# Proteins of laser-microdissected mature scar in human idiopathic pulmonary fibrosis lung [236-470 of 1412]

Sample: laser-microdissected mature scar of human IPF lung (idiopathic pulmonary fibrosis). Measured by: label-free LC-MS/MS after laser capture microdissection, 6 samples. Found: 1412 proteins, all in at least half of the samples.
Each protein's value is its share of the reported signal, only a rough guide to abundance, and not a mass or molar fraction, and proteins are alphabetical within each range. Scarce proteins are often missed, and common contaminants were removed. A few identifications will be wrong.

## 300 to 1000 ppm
symbol	accession	name
ABHD14B	Q96IU4	Putative protein-lysine deacylase ABHD14B
ACAD9	Q9H845	Complex I assembly factor ACAD9, mitochondrial
ACADVL	P49748	Very long-chain specific acyl-CoA dehydrogenase, mitochondrial
ACO1	P21399	Cytoplasmic aconitate hydratase
ACOT1/ACOT2	Q86TX2	Acyl-coenzyme A thioesterase 1
ACTN4	O43707	Alpha-actinin-4
ACTR2	P61160	Actin-related protein 2
ACTR3	P61158	Actin-related protein 3
AHCY	P23526	Adenosylhomocysteinase
AK1	P00568	Adenylate kinase isoenzyme 1
AKR1A1	P14550	Aldo-keto reductase family 1 member A1
AKR1B1	P15121	Aldo-keto reductase family 1 member B1
ALDH1A1	P00352	Aldehyde dehydrogenase 1A1
ALDH2	P05091	Aldehyde dehydrogenase, mitochondrial
ALDH9A1	P49189	4-trimethylaminobutyraldehyde dehydrogenase
ALYREF	Q86V81	THO complex subunit 4
AMBP	P02760	Protein AMBP
ANXA11	P50995	Annexin A11
ANXA7	P20073	Annexin A7
APMAP	Q9HDC9	Adipocyte plasma membrane-associated protein
APRT	P07741	Adenine phosphoribosyltransferase
ARF1/ARF3	P84077	ADP-ribosylation factor 1
ARHGAP1	Q07960	Rho GTPase-activating protein 1
ARHGDIA	P52565	Rho GDP-dissociation inhibitor 1
ARHGDIB	P52566	Rho GDP-dissociation inhibitor 2
ARL6IP5	O75915	PRA1 family protein 3
ARPC2	O15144	Actin-related protein 2/3 complex subunit 2
ATP1A1	P05023	Sodium/potassium-transporting ATPase subunit alpha-1
ATP2A2	P16615	Sarcoplasmic/endoplasmic reticulum calcium ATPase 2
ATP5PO	P48047	ATP synthase peripheral stalk subunit OSCP, mitochondrial
ATP6V1A	P38606	V-type proton ATPase catalytic subunit A
AZGP1	P25311	Zinc-alpha-2-glycoprotein
BGN	P21810	Biglycan
BLVRB	P30043	Flavin reductase (NADPH)
C9	P02748	Complement component C9
CALD1	Q05682	Caldesmon
CALR	P27797	Calreticulin
CALU	O43852	Calumenin
CAP1	Q01518	Adenylyl cyclase-associated protein 1
CAPN1	P07384	Calpain-1 catalytic subunit
CAPNS1	P04632	Calpain small subunit 1
CAPZA2	P47755	F-actin-capping protein subunit alpha-2
CAV1	Q03135	Caveolin-1
CAVIN3	Q969G5	Caveolae-associated protein 3
CBR1	P16152	Carbonyl reductase [NADPH] 1
CCT2	P78371	T-complex protein 1 subunit beta
CCT4	P50991	T-complex protein 1 subunit delta
CCT8	P50990	T-complex protein 1 subunit theta
CD44	P16070	CD44 antigen
CKAP4	Q07065	Cytoskeleton-associated protein 4
CKB	P12277	Creatine kinase B-type
CLIC1	O00299	Chloride intracellular channel protein 1
CLIC4	Q9Y696	Chloride intracellular channel protein 4
CLU	P10909	Clusterin
CNDP2	Q96KP4	Cytosolic non-specific dipeptidase
CNN1	P51911	Calponin-1
COL18A1	P39060	Collagen alpha-1(XVIII) chain
COL4A2	P08572	Collagen alpha-2(IV) chain
CORO1C	Q9ULV4	Coronin-1C
COX5A	P20674	Cytochrome c oxidase subunit 5A, mitochondrial
CRIP2	P52943	Cysteine-rich protein 2
CS	O75390	Citrate synthase, mitochondrial
CTSZ	Q9UBR2	Cathepsin Z
DAD1	P61803	Dolichyl-diphosphooligosaccharide--protein glycosyltransferase subunit DAD1
DARS1	P14868	Aspartate--tRNA ligase, cytoplasmic
DHX9	Q08211	ATP-dependent RNA helicase A
DLST	P36957	Dihydrolipoyllysine-residue succinyltransferase component of 2-oxoglutarate dehydrogenase complex, mitochondrial
DNPEP	Q9ULA0	Aspartyl aminopeptidase
DPYSL3	Q14195	Dihydropyrimidinase-related protein 3
DSP	P15924	Desmoplakin
DSTN	P60981	Destrin
DYNC1H1	Q14204	Cytoplasmic dynein 1 heavy chain 1
EEF1B2	P24534	Elongation factor 1-beta
EIF4A1	P60842	Eukaryotic initiation factor 4A-I
EIF4G1	Q04637	Eukaryotic translation initiation factor 4 gamma 1
EIF5A/EIF5AL1	P63241	Eukaryotic translation initiation factor 5A-1
ELAVL1	Q15717	ELAV-like protein 1
ELN	P15502	Elastin
ENTPD1	P49961	Ectonucleoside triphosphate diphosphohydrolase 1
ERH	P84090	Enhancer of rudimentary homolog
ERP44	Q9BS26	Endoplasmic reticulum resident protein 44
ESYT1	Q9BSJ8	Extended synaptotagmin-1
FBLN1	P23142	Fibulin-1
FBLN2	P98095	Fibulin-2
FHL1	Q13642	Four and a half LIM domains protein 1
FSCN1	Q16658	Fascin
G6PD	P11413	Glucose-6-phosphate 1-dehydrogenase
GDI2	P50395	Rab GDP dissociation inhibitor beta
GLUD1/GLUD2	P00367	Glutamate dehydrogenase 1, mitochondrial
GNAI2	P04899	Guanine nucleotide-binding protein G(i) subunit alpha-2
GOT2	P00505	Aspartate aminotransferase, mitochondrial
GPX3	P22352	Glutathione peroxidase 3
H1-5	P16401	Histone H1.5
HADHB	P55084	Trifunctional enzyme subunit beta, mitochondrial
HNRNPD	Q14103	Heterogeneous nuclear ribonucleoprotein D0
HSD17B10	Q99714	3-hydroxyacyl-CoA dehydrogenase type-2
HSD17B4	P51659	Peroxisomal multifunctional enzyme type 2
HSPA9	P38646	Stress-70 protein, mitochondrial
HSPD1	P10809	60 kDa heat shock protein, mitochondrial
HSPE1	P61604	10 kDa heat shock protein, mitochondrial
HYOU1	Q9Y4L1	Hypoxia up-regulated protein 1
IDH1	O75874	Isocitrate dehydrogenase [NADP] cytoplasmic
IDH2	P48735	Isocitrate dehydrogenase [NADP], mitochondrial
IGHM	P01871	Immunoglobulin heavy constant mu
IGKV3D-11/IGKV3-11	A0A0A0MRZ8	Immunoglobulin kappa variable 3D-11
IGLC2/IGLC3/IGLC6/…	P0DOY2	Immunoglobulin lambda constant 2
IGLV1-47/IGLV1-44	P01700	Immunoglobulin lambda variable 1-47
ILF2	Q12905	Interleukin enhancer-binding factor 2
IQGAP1	P46940	Ras GTPase-activating-like protein IQGAP1
IQGAP2	Q13576	Ras GTPase-activating-like protein IQGAP2
ITIH1	P19827	Inter-alpha-trypsin inhibitor heavy chain H1
JUP	P14923	Junction plakoglobin
KCTD12	Q96CX2	BTB/POZ domain-containing protein KCTD12
KRT18	P05783	Keratin, type I cytoskeletal 18
LAMP1	P11279	Lysosome-associated membrane glycoprotein 1
LAP3	P28838	Cytosol aminopeptidase
LASP1	Q14847	LIM and SH3 domain protein 1
LMNB2	Q03252	Lamin-B2
LRP1	Q07954	Prolow-density lipoprotein receptor-related protein 1
LXN	Q9BS40	Latexin
MAOB	P27338	Amine oxidase [flavin-containing] B
MARCKS	P29966	Myristoylated alanine-rich C-kinase substrate
MDH1	P40925	Malate dehydrogenase, cytoplasmic
MDH2	P40926	Malate dehydrogenase, mitochondrial
MVP	Q14764	Major vault protein
MYADM	Q96S97	Myeloid-associated differentiation marker
MYH10	P35580	Myosin-10
MYL9	P24844	Myosin regulatory light polypeptide 9
MYO1C	O00159	Unconventional myosin-Ic
NAGK	Q9UJ70	N-acetyl-D-glucosamine kinase
NAPSA	O96009	Napsin-A
NCL	P19338	Nucleolin
NNMT	P40261	Nicotinamide N-methyltransferase
PCBP1	Q15365	Poly(rC)-binding protein 1
PCBP2	Q15366	Poly(rC)-binding protein 2
PGAM1	P18669	Phosphoglycerate mutase 1
PGD	P52209	6-phosphogluconate dehydrogenase, decarboxylating
PHB1	P35232	Prohibitin 1
PHB2	Q99623	Prohibitin-2
PLS3	P13797	Plastin-3
PML	P29590	Protein PML
PRKCSH	P14314	Glucosidase 2 subunit beta
PSMA1	P25786	Proteasome subunit alpha type-1
PSMA3	P25788	Proteasome subunit alpha type-3
PSMA4	P25789	Proteasome subunit alpha type-4
PSMA5	P28066	Proteasome subunit alpha type-5
PSMA7	O14818	Proteasome subunit alpha type-7
PSMB1	P20618	Proteasome subunit beta type-1
PSMD2	Q13200	26S proteasome non-ATPase regulatory subunit 2
PSME1	Q06323	Proteasome activator complex subunit 1
PTBP1	P26599	Polypyrimidine tract-binding protein 1
PTPRC	P08575	Receptor-type tyrosine-protein phosphatase C
PYGB	P11216	Glycogen phosphorylase, brain form
RAB11B/RAB11A	Q15907	Ras-related protein Rab-11B
RAB7A	P51149	Ras-related protein Rab-7a
RAN	P62826	GTP-binding nuclear protein Ran
RAP1B/RAP1A/RAP1BL	P61224	Ras-related protein Rap-1b
RBMX	P38159	RNA-binding motif protein, X chromosome
RPL10A	P62906	Large ribosomal subunit protein uL1
RPL11	P62913	Large ribosomal subunit protein uL5
RPL18A	Q02543	Large ribosomal subunit protein eL20
RPL19	P84098	Large ribosomal subunit protein eL19
RPL24	P83731	Large ribosomal subunit protein eL24
RPL26/RPL26L1	P61254	Large ribosomal subunit protein uL24
RPL27	P61353	Large ribosomal subunit protein eL27
RPL28	P46779	Large ribosomal subunit protein eL28
RPL35	P42766	Large ribosomal subunit protein uL29
RPL7A	P62424	Large ribosomal subunit protein eL8
RPL9	P32969	Large ribosomal subunit protein uL6
RPLP2	P05387	Large ribosomal subunit protein P2
RPS10/RPS10P5	P46783	Small ribosomal subunit protein eS10
RPS11	P62280	Small ribosomal subunit protein uS17
RPS14	P62263	Small ribosomal subunit protein uS11
RPS20	P60866	Small ribosomal subunit protein uS10
RPS21	P63220	Small ribosomal subunit protein eS21
RPS23	P62266	Small ribosomal subunit protein uS12
RPS24	P62847	Small ribosomal subunit protein eS24
RPS3A	P61247	Small ribosomal subunit protein eS1
RPS5	P46782	Small ribosomal subunit protein uS7
RPS7	P62081	Small ribosomal subunit protein eS7
RPS8	P62241	Small ribosomal subunit protein eS8
RRBP1	Q9P2E9	Ribosome-binding protein 1
RTN4	Q9NQC3	Reticulon-4
SAMHD1	Q9Y3Z3	Deoxynucleoside triphosphate triphosphohydrolase SAMHD1
SCARB2	Q14108	Lysosome membrane protein 2
SEC61A1/SEC61A2	P61619	Protein transport protein Sec61 subunit alpha isoform 1
SELENBP1	Q13228	Methanethiol oxidase
SEPTIN2	Q15019	Septin-2
SEPTIN7	Q16181	Septin-7
SEPTIN9	Q9UHD8	Septin-9
SERPINB1	P30740	Leukocyte elastase inhibitor
SERPINB6	P35237	Serpin B6
SERPING1	P05155	Plasma protease C1 inhibitor
SET/SETSIP	Q01105	Protein SET
SH3BGRL	O75368	Adapter SH3BGRL
SH3BGRL3	Q9H299	SH3 domain-binding glutamic acid-rich-like protein 3
SLC25A3	Q00325	Solute carrier family 25 member 3
SND1	Q7KZF4	Staphylococcal nuclease domain-containing protein 1
SNRPD2	P62316	Small nuclear ribonucleoprotein Sm D2
SNRPN/SNRPB	P63162	Small nuclear ribonucleoprotein-associated protein N
SOD2	P04179	Superoxide dismutase [Mn], mitochondrial
SOD3	P08294	Extracellular superoxide dismutase [Cu-Zn]
SPCS2	Q15005	Signal peptidase complex subunit 2
SRSF1	Q07955	Serine/arginine-rich splicing factor 1
SRSF3	P84103	Serine/arginine-rich splicing factor 3
SSR1	P43307	Translocon-associated protein subunit alpha
STIP1	P31948	Stress-induced-phosphoprotein 1
STT3A	P46977	Dolichyl-diphosphooligosaccharide--protein glycosyltransferase subunit STT3A
SUB1	P53999	Activated RNA polymerase II transcriptional coactivator p15
SYNCRIP	O60506	Heterogeneous nuclear ribonucleoprotein Q
TALDO1	P37837	Transaldolase
TCP1	P17987	T-complex protein 1 subunit alpha
TGFBI	Q15582	Transforming growth factor-beta-induced protein ig-h3
TMED9	Q9BVK6	Transmembrane emp24 domain-containing protein 9
TMT1A	Q9H8H3	Thiol S-methyltransferase TMT1A
TPM1	P09493	Tropomyosin alpha-1 chain
TPP1	O14773	Tripeptidyl-peptidase 1
TUBA4A	P68366	Tubulin alpha-4A chain
TUBB2A/TUBB2B	Q13885	Tubulin beta-2A chain
TUBB4B	P68371	Tubulin beta-4B chain
TUFM	P49411	Elongation factor Tu, mitochondrial
UBA1	P22314	Ubiquitin-like modifier-activating enzyme 1
UBE2N/UBE2NL	P61088	Ubiquitin-conjugating enzyme E2 N
UQCRC1	P31930	Cytochrome b-c1 complex subunit 1, mitochondrial
VCAN	P13611	Versican core protein
VDAC2	P45880	Non-selective voltage-gated ion channel VDAC2
VPS35	Q96QK1	Vacuolar protein sorting-associated protein 35
VWF	P04275	von Willebrand factor
WDR1	O75083	WD repeat-containing protein 1
XRCC5	P13010	X-ray repair cross-complementing protein 5
XRCC6	P12956	X-ray repair cross-complementing protein 6
YWHAG	P61981	14-3-3 protein gamma
YWHAH	Q04917	14-3-3 protein eta
YWHAQ	P27348	14-3-3 protein theta
ZYX	Q15942	Zyxin